Title: SCO5241 (DAGKc domain-containing protein) in Streptomyces coelicolor

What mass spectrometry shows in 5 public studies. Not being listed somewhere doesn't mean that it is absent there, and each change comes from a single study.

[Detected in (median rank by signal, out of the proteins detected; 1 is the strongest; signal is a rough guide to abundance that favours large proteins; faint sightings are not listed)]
• cultured cells	no. 1200 of 1900 (4 studies, 930 to 1300)

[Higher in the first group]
• 70S ribosome fractions from wild-type Streptomyces coelicolor A3(2) cells; tetracycline (0.25 µg/ml, 2 h) vs untreated, in wild type: 1.9-fold (n=4)

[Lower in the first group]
• Streptomyces coelicolor colonies grown on SFM agar; strain 2H1A vs wild type: 1.5-fold (n=3)
• Streptomyces coelicolor colonies grown on SFM agar; strain 8H1B vs wild type: 1.9-fold (n=3)
• Streptomyces coelicolor colonies grown on SFM agar; strain 9H1B vs wild type: 2.2-fold (n=3)